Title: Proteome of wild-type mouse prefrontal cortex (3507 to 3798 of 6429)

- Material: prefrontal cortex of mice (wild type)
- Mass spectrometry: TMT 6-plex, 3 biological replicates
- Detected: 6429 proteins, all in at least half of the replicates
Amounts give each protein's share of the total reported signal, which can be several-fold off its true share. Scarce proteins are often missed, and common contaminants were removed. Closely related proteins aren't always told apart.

Phosphoglycerate mutase 2 (Pgam2) [O70250]: 20 ppm; Glycogen [starch] synthase, muscle (Gys1) [Q9Z1E4]: 20 ppm; Glycine amidinotransferase, mitochondrial (Gatm) [Q9D964]: 20 ppm; Cysteine sulfinic acid decarboxylase (Csad) [Q9DBE0]: 19 ppm; Partner of Y14 and mago (Pym1) [Q8CHP5]: 19 ppm; Small ribosomal subunit protein mS26 (Mrps26) [Q80ZS3]: 19 ppm; Tetratricopeptide repeat protein 9B (Ttc9b) [Q9D6E4]: 19 ppm; Zinc finger matrin-type protein 2 (Zmat2) [Q9CPW7]: 19 ppm; DENN domain-containing protein 1A (Dennd1a) [Q8K382]: 19 ppm.
LIM domain-containing protein 2 (Limd2) [Q8BGB5]: 19 ppm; Dolichyl-diphosphooligosaccharide--protein glycosyltransferase subunit STT3B (Stt3b) [Q3TDQ1]: 19 ppm; Putative peptidyl-tRNA hydrolase PTRHD1 (Ptrhd1) [D3Z4S3]: 19 ppm; Putative protein-lysine deacylase ABHD14B (Abhd14b) [Q8VCR7]: 19 ppm; Glutamine--fructose-6-phosphate aminotransferase [isomerizing] 1 (Gfpt1) [P47856]: 19 ppm; rRNA 2'-O-methyltransferase fibrillarin (Fbl) [P35550]: 19 ppm; Choline-phosphate cytidylyltransferase A (Pcyt1a) [P49586]: 19 ppm; Tyrosine-protein phosphatase non-receptor type 3 (Ptpn3) [A2ALK8]: 19 ppm; Haloacid dehalogenase-like hydrolase domain-containing protein 3 (Hdhd3) [Q9CYW4]: 19 ppm.
U4/U6 small nuclear ribonucleoprotein Prp31 (Prpf31) [Q8CCF0]: 19 ppm; Glutathione S-transferase theta-1 (Gstt1) [Q64471]: 19 ppm; Golgin subfamily A member 4 (Golga4) [Q91VW5]: 19 ppm; Leucine-rich repeat flightless-interacting protein 2 (Lrrfip2) [Q91WK0]: 19 ppm; Lysosome membrane protein 2 (Scarb2) [O35114]: 19 ppm; Selenide, water dikinase 2 (Sephs2) [P97364]: 19 ppm; Protein FAM117B (Fam117b) [Q3U3E2]: 19 ppm; Amidophosphoribosyltransferase (Ppat) [Q8CIH9]: 19 ppm; Metabotropic glutamate receptor 8 (Grm8) [P47743]: 19 ppm.
Tyrosine-protein kinase Mer (Mertk) [Q60805]: 19 ppm; Translation initiation factor eIF2B subunit delta (Eif2b4) [Q61749]: 19 ppm; Leucine-rich repeat-containing protein 73 (Lrrc73) [B2RWC4]: 19 ppm; A-type potassium channel modulatory protein KCNIP2 (Kcnip2) [Q9JJ69]: 19 ppm; Sushi domain containing 5 (Susd5) [G3UW60]: 19 ppm; PHD finger-like domain-containing protein 5A (Phf5a) [P83870]: 19 ppm; Serine/threonine-protein phosphatase 4 regulatory subunit 4 (Ppp4r4) [Q8C0Y0]: 19 ppm; E3 ubiquitin-protein ligase MIB1 (Mib1) [Q80SY4]: 19 ppm; Ras-related protein Rab-30 (Rab30) [Q923S9]: 19 ppm.
Ras-related protein Rab-8B (Rab8b) [P61028]: 19 ppm; AP-3 complex subunit sigma-1 (Ap3s1) [Q9DCR2]: 19 ppm; Protein sel-1 homolog 1 (Sel1l) [Q9Z2G6]: 19 ppm; PITH domain-containing protein 1 (Pithd1) [Q8BWR2]: 19 ppm; Podocalyxin (Podxl) [Q9R0M4]: 19 ppm; CUB and sushi domain-containing protein 1 (Csmd1) [Q923L3]: 19 ppm; Multiple PDZ domain protein (Mpdz) [Q8VBX6]: 19 ppm; Ankyrin repeat domain-containing protein 46 (Ankrd46) [Q8BTZ5]: 19 ppm; Protein zer-1 homolog (Zer1) [Q80ZJ6]: 19 ppm.
Large ribosomal subunit protein mL39 (Mrpl39) [Q9JKF7]: 19 ppm; Nuclear pore complex protein Nup107 (Nup107) [Q8BH74]: 19 ppm; Trophoblast glycoprotein (Tpbg) [Q9Z0L0]: 19 ppm; SUN domain-containing protein 1 (Sun1) [Q9D666]: 19 ppm; Protein RER1 (Rer1) [Q9CQU3]: 19 ppm; Glucosamine-6-phosphate deaminase 2 (Gnpda2) [Q9CRC9]: 19 ppm; Protein canopy homolog 2 (Cnpy2) [Q9QXT0]: 19 ppm; Large ribosomal subunit protein uL24m (Mrpl24) [Q9CQ06]: 19 ppm; Sequestosome-1 (Sqstm1) [Q64337]: 19 ppm.
E3 ubiquitin-protein ligase HECTD3 (Hectd3) [Q3U487]: 19 ppm; U6 snRNA-associated Sm-like protein LSm2 (Lsm2) [O35900]: 19 ppm; La-related protein 4B (Larp4b) [Q6A0A2]: 19 ppm; Uroporphyrinogen-III synthase (Uros) [P51163]: 19 ppm; Protein CutA (Cuta) [Q9CQ89]: 18 ppm; Carbonic anhydrase 1 (Ca1) [P13634]: 18 ppm; Vesicle transport through interaction with t-SNAREs homolog 1A (Vti1a) [O89116]: 18 ppm; Ermin (Ermn) [Q5EBJ4]: 18 ppm; SLIT and NTRK-like protein 1 (Slitrk1) [Q810C1]: 18 ppm.
RNA 3'-terminal phosphate cyclase (RtcA) [Q9D7H3]: 18 ppm; Glypican-5 (Gpc5) [Q8CAL5]: 18 ppm; Tyrosine-protein kinase ABL2 (Abl2) [Q4JIM5]: 18 ppm; Transmembrane protein 160 (Tmem160) [Q9D938]: 18 ppm; Alpha/beta hydrolase domain-containing protein 17C (Abhd17c) [Q8VCV1]: 18 ppm; 5'-3' exoribonuclease 1 (Xrn1) [P97789]: 18 ppm; Ras-related GTP-binding protein C (Rragc/Rragd) [Q99K70]: 18 ppm; Myb-binding protein 1A (Mybbp1a) [Q7TPV4]: 18 ppm; Sulfite oxidase, mitochondrial (Suox) [Q8R086]: 18 ppm.
Protein FAM91A1 (Fam91a1) [Q3UVG3]: 18 ppm; Na(+)/citrate cotransporter (Slc13a5) [Q67BT3]: 18 ppm; Protein phosphatase 1 regulatory subunit 3F (Ppp1r3f) [Q9JIG4]: 18 ppm; Transcription elongation factor A protein-like 3 (Tceal3) [Q8R0A5]: 18 ppm; Arginine-hydroxylase NDUFAF5, mitochondrial (Ndufaf5) [A2APY7]: 18 ppm; Endothelial differentiation-related factor 1 (Edf1) [Q9JMG1]: 18 ppm; U2 snRNP-associated SURP motif-containing protein (U2surp) [Q6NV83]: 18 ppm; Nucleotidyltransferase MB21D2 (Mb21d2) [Q8C525]: 18 ppm; Selenide, water dikinase 1 (Sephs1) [Q8BH69]: 18 ppm.
Chromogranin-A (Chga) [P26339]: 18 ppm; Anion exchange protein 3 (Slc4a3) [P16283]: 18 ppm; Potassium voltage-gated channel subfamily A member 4 (Kcna4) [Q61423]: 18 ppm; Delta(14)-sterol reductase LBR (Lbr) [Q3U9G9]: 18 ppm; Muscular LMNA-interacting protein (Mlip) [Q5FW52]: 18 ppm; Phosphoethanolamine/phosphocholine phosphatase (Phospho1) [Q8R2H9]: 18 ppm; Large ribosomal subunit protein uL30m (Mrpl30) [Q9D7N6]: 18 ppm; F-box only protein 3 (Fbxo3) [Q9DC63]: 18 ppm; Carnitine O-palmitoyltransferase 2, mitochondrial (Cpt2) [P52825]: 18 ppm.
3-oxoacyl-[acyl-carrier-protein] reductase (Cbr4) [Q91VT4]: 18 ppm; Nuclear factor 1 C-type (Nfic) [P70255]: 18 ppm; Small ribosomal subunit protein bS6m (Mrps6) [P58064]: 18 ppm; Protein TMED8 (Tmed8) [Q3UHI4]: 18 ppm; 5-azacytidine-induced protein 2 (Azi2) [Q9QYP6]: 18 ppm; Far upstream element (FUSE) binding protein 3 (Fubp3) [A2AJ72]: 18 ppm; RNA-binding protein 12 (Rbm12) [Q8R4X3]: 18 ppm; Phagosome assembly factor 1 (Phaf1) [Q922R1]: 18 ppm; Golgin subfamily A member 7B (GOLGA7B) [Q9D428]: 18 ppm.
Regulator of MON1-CCZ1 complex (Rmc1) [Q8VC42]: 18 ppm; Zinc finger E-box-binding homeobox 2 (Zeb2) [Q9R0G7]: 18 ppm; Palmitoyl-protein thioesterase ABHD10, mitochondrial (Abhd10) [Q6PE15]: 18 ppm; Ribose-phosphate pyrophosphokinase 2 (Prps2) [Q9CS42]: 18 ppm; Large ribosomal subunit protein bL33m (Mrpl33) [Q9CQP0]: 18 ppm; CKLF-like MARVEL transmembrane domain-containing protein 5 (Cmtm5) [Q9D6G9]: 18 ppm; Capping protein, Arp2/3 and myosin-I linker protein 2 (Carmil2) [Q3V3V9]: 18 ppm; Signal transducer and activator of transcription 1 (Stat1) [P42225]: 18 ppm; Rho-related GTP-binding protein RhoF (Rhof) [Q8BYP3]: 18 ppm.
Protein PALS1 (Pals1) [Q9JLB2]: 18 ppm; DNA fragmentation factor subunit alpha (Dffa) [O54786]: 18 ppm; Nuclear RNA export factor 1 (Nxf1) [Q99JX7]: 18 ppm; Thiosulfate sulfurtransferase/rhodanese-like domain-containing protein 3 (Tstd3) [Q9D0B5]: 18 ppm; Putative RNA-binding protein Luc7-like 2 (Luc7l2) [Q7TNC4]: 18 ppm; E3 ubiquitin-protein ligase BRE1B (Rnf40) [Q3U319]: 18 ppm; Multiple C2 and transmembrane domain-containing protein 1 (Mctp1) [E9PV86]: 18 ppm; Neuronal tyrosine-phosphorylated phosphoinositide-3-kinase adapter 1 (Nyap1) [Q6PFX7]: 18 ppm; AarF domain-containing protein kinase 1 (Adck1) [Q9D0L4]: 18 ppm.
Caskin-2 (Caskin2) [Q8VHK1]: 18 ppm; Golgi SNAP receptor complex member 1 (Gosr1) [O88630]: 18 ppm; Superkiller complex protein 3 (Skic3) [F8VPK0]: 18 ppm; Cullin-4A (Cul4a) [Q3TCH7]: 18 ppm; Prenylated Rab acceptor protein 1 (Rabac1) [Q9Z0S9]: 18 ppm; Small ribosomal subunit protein uS15m (Mrps15) [Q9DC71]: 18 ppm; Nucleoporin SEH1 (Seh1l) [Q8R2U0]: 18 ppm; Ankyrin repeat and LEM domain-containing protein 2 (Ankle2) [Q6P1H6]: 18 ppm; ATP synthase F(0) complex subunit k, mitochondrial (Atp5mk) [Q78IK2]: 18 ppm.
Ganglioside GM2 activator (Gm2a) [Q60648]: 18 ppm; cGMP-dependent protein kinase 2 (Prkg2) [Q61410]: 18 ppm; H(+)/Cl(-) exchange transporter 4 (Clcn4) [Q61418]: 18 ppm; Tyrosine-protein phosphatase non-receptor type 1 (Ptpn1) [P35821]: 18 ppm; UPF0696 protein C11orf68 homolog (Bles03) [Q8VD62]: 18 ppm; Protein Njmu-R1 (Q9CYI0): 18 ppm; Complement C1q subcomponent subunit C (C1qc) [Q02105]: 18 ppm; Spastin (Spast) [Q9QYY8]: 18 ppm; Junctophilin-4 (Jph4) [Q80WT0]: 18 ppm.
Gamma-aminobutyric acid receptor subunit alpha-4 (Gabra4) [Q9D6F4]: 18 ppm; Probable E3 ubiquitin-protein ligase DTX3 (Dtx3) [Q80V91]: 18 ppm; Arginyl-tRNA--protein transferase 1 (Ate1) [Q9Z2A5]: 18 ppm; Pericentriolar material 1 protein (Pcm1) [Q9R0L6]: 18 ppm; NAC-alpha domain-containing protein 1 (Nacad) [Q5SWP3]: 18 ppm; Polymerase delta-interacting protein 3 (Poldip3) [Q8BG81]: 18 ppm; Serine/threonine-protein phosphatase 4 regulatory subunit 3A (Ppp4r3a/Ppp4r3b) [Q6P2K6]: 17 ppm; Large ribosomal subunit protein mL55 (Mrpl55) [Q9CZ83]: 17 ppm; Germ cell-specific gene 1-like protein (Gsg1l) [D3Z7H4]: 17 ppm.
Hydroxyacylglutathione hydrolase-like protein (Haghl) [Q9DB32]: 17 ppm; CKLF-like MARVEL transmembrane domain-containing protein 4 (Cmtm4) [Q8CJ61]: 17 ppm; E3 ubiquitin-protein transferase MAEA (Maea) [Q4VC33]: 17 ppm; cAMP-regulated phosphoprotein 21 (Arpp21) [Q9DCB4]: 17 ppm; Aspartate beta-hydroxylase domain-containing protein 2 (Asphd2) [Q80VP9]: 17 ppm; Melanoma inhibitory activity protein 2 (Mia2) [Q91ZV0]: 17 ppm; Splicing factor U2AF 35 kDa subunit (U2af1) [Q9D883]: 17 ppm; Uncharacterized protein C1orf198 homolog (Q8C3W1): 17 ppm; Insulin-like growth factor 1 receptor (Igf1r) [Q60751]: 17 ppm.
Syndecan-4 (Sdc4) [O35988]: 17 ppm; Metastasis-associated protein MTA1 (Mta1) [Q8K4B0]: 17 ppm; Protein S100-A16 (S100a16) [Q9D708]: 17 ppm; Elongator complex protein 2 (Elp2) [Q91WG4]: 17 ppm; Voltage-dependent L-type calcium channel subunit alpha-1C (Cacna1c) [Q01815]: 17 ppm; Mth938 domain-containing protein (Aamdc) [Q8R0P4]: 17 ppm; Uncharacterized protein KIAA1671 (Kiaa1671) [Q8BRV5]: 17 ppm; Ubiquitin-conjugating enzyme E2 D1 (Ube2d1) [P61080]: 17 ppm; Palmitoyl thioesterase CPT1C (Cpt1c) [Q8BGD5]: 17 ppm.
Glutathione S-transferase 3, mitochondrial (Mgst3) [Q9CPU4]: 17 ppm; H-2 class I histocompatibility antigen, Q8 alpha chain (H2-Q8/H2-Q7/H2-Q9/…) [P14430]: 17 ppm; Copper homeostasis protein cutC homolog (Cutc) [Q9D8X1]: 17 ppm; Dickkopf-related protein 3 (Dkk3) [Q9QUN9]: 17 ppm; Dolichol-phosphate mannosyltransferase subunit 1 (Dpm1) [O70152]: 17 ppm; Reticulocalbin-1 (Rcn1) [Q05186]: 17 ppm; YTH domain-containing family protein 3 (Ythdf3) [Q8BYK6]: 17 ppm; Large ribosomal subunit protein mL50 (Mrpl50) [Q8VDT9]: 17 ppm; Myosin light chain kinase, smooth muscle (Mylk) [Q6PDN3]: 17 ppm.
Lysophospholipid acyltransferase LPCAT4 (Lpcat4) [Q6NVG1]: 17 ppm; Solute carrier family 7 member 14 (Slc7a14) [Q8BXR1]: 17 ppm; RNA polymerase II-associated protein 3 (Rpap3) [Q9D706]: 17 ppm; Protein phosphatase PTC7 homolog (Pptc7) [Q6NVE9]: 17 ppm; Insulin receptor (Insr) [P15208]: 17 ppm; Transcription factor 20 (Tcf20) [Q9EPQ8]: 17 ppm; N-acetylaspartate synthetase (Nat8l) [Q3UGX3]: 17 ppm; Ras-related GTP-binding protein B (Rragb) [Q6NTA4]: 17 ppm; CDKN2A-interacting protein (Cdkn2aip) [Q8BI72]: 17 ppm.
Migration and invasion enhancer 1 (Mien1) [Q9CQ86]: 17 ppm; Guanine nucleotide exchange factor MSS4 (Rabif) [Q91X96]: 17 ppm; Vacuolar-sorting protein SNF8 (Snf8) [Q9CZ28]: 17 ppm; Integrin alpha-1 (Itga1) [Q3V3R4]: 17 ppm; Netrin-G2 (Ntng2) [Q8R4F1]: 17 ppm; Nuclear autoantigenic sperm protein (Nasp) [Q99MD9]: 17 ppm; Transcription initiation factor IIB (Gtf2b) [P62915]: 17 ppm; Hematopoietic lineage cell-specific protein (Hcls1) [P49710]: 17 ppm; 6-pyruvoyl tetrahydrobiopterin synthase (Pts) [Q9R1Z7]: 17 ppm.
BRISC and BRCA1-A complex member 2 (Babam2) [Q8K3W0]: 17 ppm; Tumor protein D53 (Tpd52l1) [O54818]: 17 ppm; 3'-5' RNA helicase YTHDC2 (Ythdc2) [B2RR83]: 17 ppm; Gamma-tubulin complex component 2 (Tubgcp2) [Q921G8]: 17 ppm; Cysteine protease ATG4B (Atg4b) [Q8BGE6]: 17 ppm; Serine/arginine-rich splicing factor 10 (Srsf10) [Q9R0U0]: 17 ppm; Interferon-inducible double-stranded RNA-dependent protein kinase activator A (Prkra) [Q9WTX2]: 17 ppm; Transmembrane protein 33 (Tmem33) [Q9CR67]: 17 ppm; H/ACA ribonucleoprotein complex subunit DKC1 (Dkc1) [Q9ESX5]: 17 ppm.
TBC1 domain family member 7 (Tbc1d7) [Q9D0K0]: 17 ppm; Phosphorylase b kinase gamma catalytic chain, skeletal muscle/heart isoform (Phkg1) [P07934]: 17 ppm; ATP-dependent RNA helicase SUPV3L1, mitochondrial (Supv3l1) [Q80YD1]: 17 ppm; BAG family molecular chaperone regulator 4 (Bag4) [Q8CI61]: 17 ppm; Polypeptide N-acetylgalactosaminyltransferase 16 (Galnt16) [Q9JJ61]: 17 ppm; Teneurin-1 (Tenm1) [Q9WTS4]: 17 ppm; Sorting nexin-7 (Snx7) [Q9CY18]: 17 ppm; Synemin (Synm) [Q70IV5]: 17 ppm; Large ribosomal subunit protein bL27m (Mrpl27) [Q99N92]: 17 ppm.
Serine/threonine-protein kinase 4 (Stk4) [Q9JI11]: 17 ppm; Coiled-coil domain-containing protein 124 (Ccdc124) [Q9D8X2]: 17 ppm; Protein PRRC1 (Prrc1) [Q3UPH1]: 17 ppm; Transmembrane protein 94 (Tmem94) [Q7TSH8]: 17 ppm; Tyrosine--tRNA ligase, mitochondrial (Yars2) [Q8BYL4]: 17 ppm; Aspartate--tRNA ligase, mitochondrial (Dars2) [Q8BIP0]: 17 ppm; Lamina-associated polypeptide 2, isoforms alpha/zeta (Tmpo) [Q61033]: 17 ppm; GTPase-activating Rap/Ran-GAP domain-like protein 3 (Garnl3) [Q3V0G7]: 17 ppm; MOB kinase activator 2 (Mob2) [Q8VI63]: 16 ppm.
High mobility group nucleosome-binding domain-containing protein 5 (Hmgn5) [Q9JL35]: 16 ppm; Phosphatidate cytidylyltransferase 1 (Cds1) [P98191]: 16 ppm; EEF1A lysine methyltransferase 2 (Eef1akmt2) [Q9D853]: 16 ppm; Pantothenate kinase 2, mitochondrial (Pank2) [Q7M753]: 16 ppm; Large ribosomal subunit protein bL19m (Mrpl19) [Q9D338]: 16 ppm; FGFR1 oncogene partner 2 homolog (Fgfr1op2) [Q9CRA9]: 16 ppm; Sphingosine 1-phosphate receptor 1 (S1pr1) [O08530]: 16 ppm; Metal transporter CNNM1 (Cnnm1) [Q0GA42]: 16 ppm; Ubiquitin-like protein 7 (Ubl7) [Q91W67]: 16 ppm.
Protein tyrosine phosphatase type IVA 1 (Ptp4a1) [Q63739]: 16 ppm; Potassium voltage-gated channel subfamily KQT member 5 (Kcnq5) [Q9JK45]: 16 ppm; Copine-2 (Cpne2) [P59108]: 16 ppm; H(+)/Cl(-) exchange transporter 3 (Clcn3) [P51791]: 16 ppm; Chromobox protein homolog 1 (Cbx1) [P83917]: 16 ppm; Oxysterol-binding protein-related protein 3 (Osbpl3) [Q9DBS9]: 16 ppm; RNA-binding protein 3 (Rbm3) [O89086]: 16 ppm; Cyclin-dependent kinase 18 (Cdk18) [Q04899]: 16 ppm; Methylthioribulose-1-phosphate dehydratase (Apip) [Q9WVQ5]: 16 ppm.
Kinase suppressor of Ras 2 (Ksr2) [Q3UVC0]: 16 ppm; LIM domain and actin-binding protein 1 (Lima1) [Q9ERG0]: 16 ppm; Rho-associated protein kinase 1 (Rock1) [P70335]: 16 ppm; Slit homolog 2 protein (Slit2) [Q9R1B9]: 16 ppm; EGF-like repeat and discoidin I-like domain-containing protein 3 (Edil3) [O35474]: 16 ppm; Serine/threonine-protein kinase 25 (Stk25) [Q9Z2W1]: 16 ppm; Proliferating cell nuclear antigen (Pcna) [P17918]: 16 ppm; Phosphoprotein associated with glycosphingolipid-enriched microdomains 1 (Pag1) [Q3U1F9]: 16 ppm; Protein FAM162A (Fam162a) [Q9D6U8]: 16 ppm.
Iron-sulfur cluster assembly factor IBA57, mitochondrial (Iba57) [Q8CAK1]: 16 ppm; Reticulophagy regulator 2 (Retreg2) [Q6NS82]: 16 ppm; Axin interactor, dorsalization-associated protein (Aida) [Q8C4Q6]: 16 ppm; Glutamate receptor ionotropic, delta-2 (Grid2) [Q61625]: 16 ppm; COP9 signalosome complex subunit 7b (Cops7b) [Q8BV13]: 16 ppm; Ras-related protein Rab-22A (Rab22a) [P35285]: 16 ppm; Amyloid-beta A4 precursor protein-binding family A member 2 (Apba2) [P98084]: 16 ppm; Transportin-1 (Tnpo1) [Q8BFY9]: 16 ppm; Cytochrome P450 (Cyp2d22) [Q9JKY7]: 16 ppm.
Collagen alpha-2(I) chain (Col1a2) [Q01149]: 16 ppm; Sodium bicarbonate cotransporter 3 (Slc4a7) [Q8BTY2]: 16 ppm; Platelet-activating factor acetylhydrolase IB subunit alpha1 (Pafah1b3) [Q61205]: 16 ppm; Small ribosomal subunit protein mS39 (Ptcd3) [Q14C51]: 16 ppm; Leucine-rich repeat transmembrane protein FLRT3 (Flrt3) [Q8BGT1]: 16 ppm; Disintegrin and metalloproteinase domain-containing protein 10 (Adam10) [O35598]: 16 ppm; Rab GTPase-binding effector protein 2 (Rabep2) [Q91WG2]: 16 ppm; Cap-specific mRNA (nucleoside-2'-O-)-methyltransferase 1 (Cmtr1) [Q9DBC3]: 16 ppm; ATP-binding cassette sub-family C member 8 (Abcc8) [B2RUS7]: 16 ppm.
Rab-3A-interacting protein (Rab3ip) [Q68EF0]: 16 ppm; RNA-binding protein 10 (Rbm10) [Q99KG3]: 16 ppm; Uracil phosphoribosyltransferase homolog (Uprt) [B1AVZ0]: 16 ppm; Selenoprotein W (Selenow) [P63300]: 16 ppm; Nectin-3 (Nectin3) [Q9JLB9]: 16 ppm; COMM domain-containing protein 2 (Commd2) [Q8BXC6]: 16 ppm; Serine/threonine-protein kinase TBK1 (Tbk1) [Q9WUN2]: 16 ppm; Vesicle-associated membrane protein 1 (Vamp1) [Q62442]: 16 ppm; Cathepsin Z (Ctsz) [Q9WUU7]: 16 ppm.
C2 domain-containing protein 5 (C2cd5) [Q7TPS5]: 16 ppm; Ceramide synthase 1 (Cers1) [P27545]: 16 ppm; Tyrosine-protein phosphatase non-receptor type 5 (Ptpn5) [P54830]: 16 ppm; Peptidyl-prolyl cis-trans isomerase NIMA-interacting 4 (Pin4) [Q9CWW6]: 16 ppm; Guanine nucleotide exchange factor DBS (Mcf2l) [Q64096]: 16 ppm; Plasminogen (Plg) [P20918]: 16 ppm; SWI/SNF-related matrix-associated actin-dependent regulator of chromatin subfamily A member 4 (Smarca4) [Q3TKT4]: 16 ppm; Mitochondrial uncoupling protein 4 (Slc25a27) [Q9D6D0]: 16 ppm; Histone H2A type 1-B (H2ac4/H2ac7/Hist1h2ao/…) [C0HKE1]: 16 ppm.
Cell division cycle protein 16 homolog (Cdc16) [Q8R349]: 16 ppm; 2',5'-phosphodiesterase 12 (Pde12) [Q3TIU4]: 16 ppm; RNA polymerase-associated protein RTF1 homolog (Rtf1) [A2AQ19]: 16 ppm; Protein Hook homolog 1 (Hook1) [Q8BIL5]: 16 ppm; Phosphatidylinositide phosphatase SAC2 (Inpp5f) [Q8CDA1]: 16 ppm; Ubiquitin-fold modifier 1 (Ufm1) [P61961]: 16 ppm; Transmembrane protein 163 (Tmem163) [Q8C996]: 16 ppm; Regulation of nuclear pre-mRNA domain-containing protein 1A (Rprd1a) [Q8VDS4]: 16 ppm; Sorting nexin-13 (Snx13) [Q6PHS6]: 16 ppm.
Protein pelota homolog (Pelo) [Q80X73]: 16 ppm; Mitochondrial thiamine pyrophosphate carrier (Slc25a19) [Q9DAM5]: 16 ppm; VPS9 domain-containing protein 1 (Vps9d1) [Q8C190]: 16 ppm; E3 ubiquitin-protein ligase makorin-2 (Mkrn2) [Q9ERV1]: 16 ppm.